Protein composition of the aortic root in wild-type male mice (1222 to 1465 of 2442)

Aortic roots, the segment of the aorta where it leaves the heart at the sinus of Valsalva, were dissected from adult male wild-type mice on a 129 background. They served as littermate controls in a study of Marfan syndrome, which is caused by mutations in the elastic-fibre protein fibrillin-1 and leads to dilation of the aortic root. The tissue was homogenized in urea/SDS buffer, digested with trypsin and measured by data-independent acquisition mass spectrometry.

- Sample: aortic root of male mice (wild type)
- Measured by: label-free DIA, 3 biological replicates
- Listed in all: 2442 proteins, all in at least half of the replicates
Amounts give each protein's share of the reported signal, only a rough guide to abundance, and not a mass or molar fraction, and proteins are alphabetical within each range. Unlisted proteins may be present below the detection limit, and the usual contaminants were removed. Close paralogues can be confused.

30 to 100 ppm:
- Abhd14b
- Acot7
- Acsf2
- Acy1
- Acyp1
- Acyp2
- Ada
- Adpgk
- Adss1
- Adss2
- Afap1
- Afg3l2
- Ago2
- Agpat3
- Akr7a2
- Alcam
- Aldh1l2
- Aldh4a1
- Aldh5a1
- Aldh9a1
- Ank2
- Anp32e
- Ap1b1
- Ap1m1
- Ap3b1
- Apeh
- Apip
- App
- Appl1
- Arf5
- Arhgef2
- Arl3
- Art4
- Asl
- Atad3a
- Atp2a3
- Atp6v1b2
- Blvra
- Bpnt1
- C4b
- C4bpa
- Cab39
- Ccdc22
- Cd109
- Cd44
- Cdc42bpa
- Cdc42bpb
- Cdipt
- Celf2
- Cenpv
- Chad
- Chchd3
- Chmp4b
- Cirbp
- Ckap5
- Clic5
- Col6a5
- Cops2
- Coq3
- Coro1b
- Cp
- Crkl
- Csad
- Csde1
- Cstb
- Dbnl
- Dbt
- Dctn4
- Ddi2
- Dguok
- Dhx8/Dhx15
- Dnaja1
- Dnajc3
- Dpm1
- Dst
- Dynlt3
- Eci2
- Ecm1
- Efhd2
- Eif3g
- Eif4a2
- Eif6
- Emc3
- Emc7
- Enpep
- Enpp1
- Erlin2
- Etf1
- Fam98a
- Farsb
- Fmo5
- Fstl1
- Fuca1
- Galnt2
- Ganc
- Gart
- Gas6
- Glod4
- Glrx3
- Gpc1
- Gpc4
- Gpd1l
- Gpx7
- Gspt1
- Gstm7
- Gstt3
- Hacd3
- Hars2/Hars1
- Hcfc1
- Hexa
- Hnrnpdl
- Hook3
- Hras
- Hsd17b8
- Hspa12b
- Huwe1
- Iars1
- Ipo5
- Iqgap2/Iqgap1
- Ivd
- Krt7
- Krt8
- Kyat3
- Lancl1
- Lgals3bp
- Lrpprc
- Lxn
- Lypla1
- Map7d1
- Mars1
- Mb
- Mcts1
- Mecr
- Mical1
- Micos13
- Mogs
- Mprip
- Mrc1
- Mthfd1
- Mtnd4
- Mtx1
- Naca
- Ndrg1
- Nit2
- Nme1
- Nsfl1c
- Numa1
- Ociad1
- Oxsr1
- P01655 – Ig kappa chain V-III region PC 7132
- Pabpn1
- Pacsin3
- Paics
- Pc
- Pcolce
- Pdcd10
- Pdk1
- Pdk2
- Pdpr
- Pi16
- Pitpna
- Pla2g4a
- Plpp3
- Plscr3
- Popdc2
- Ppfibp2/Ppfibp1
- Ppic
- Ppid
- Ppm1a
- Ppp1ca
- Ppp1r7
- Ppp2ca
- Preb
- Prkaa1
- Prkcd
- Prkcg/Prkca
- Psma3
- Psmb7
- Psmd12
- Psmd14
- Psmd9
- Ptbp2
- Ptgr1
- Ptn
- Ptpra
- Q8C3W1 – Uncharacterized protein C1orf198 homolog
- Q91V76 – Ester hydrolase C11orf54 homolog
- Rab3b/Rab3d
- Rbm39
- Rcc2
- Rer1
- Rhog
- Rnpep
- Rock1
- Rpl10l/Rpl10
- Rpl13a
- Rpl15
- Rpl17
- Rpl26
- Rpl38
- Rps21
- Ruvbl1
- Sae1
- Scarb2
- Scrn1
- Sdr39u1
- Septin5
- Serpina1a/Serpina1c
- Set
- Sh3bgrl3
- Sirt2
- Skp1
- Slc25a20
- Slc25a24
- Slc25a42
- Slc3a2
- Slc44a1
- Slc8a1
- Smoc1
- Snrpa1
- Snx5
- Spcs1
- Spcs3
- Srprb
- Srsf5
- Stk3/Stk4
- Stoml2
- Stt3b
- Stxbp1
- Stxbp3
- Sugt1
- Susd2
- Synj2bp
- Tial1/Tia1
- Timm44
- Timm50
- Timp3
- Tjp2
- Tomm70
- Trip6
- Tsn
- Ube2v1/Ube2v2
- Usp9x
- Xpo1